FTSH1 Membrane AAA-metalloprotease in Chlamydomonas reinhardtii

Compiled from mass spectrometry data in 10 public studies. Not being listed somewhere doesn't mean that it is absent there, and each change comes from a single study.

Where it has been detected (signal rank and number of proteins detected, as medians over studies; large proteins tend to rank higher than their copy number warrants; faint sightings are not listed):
• cultured cells	#180 of 1900 (9 studies, middle half 120 to 250)

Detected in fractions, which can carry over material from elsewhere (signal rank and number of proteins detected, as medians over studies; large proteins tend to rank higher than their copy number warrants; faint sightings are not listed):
• chloroplasts, thylakoid membranes	#55 of 380 (1 study)
• chloroplasts, low-density membrane	#64 of 210 (1 study)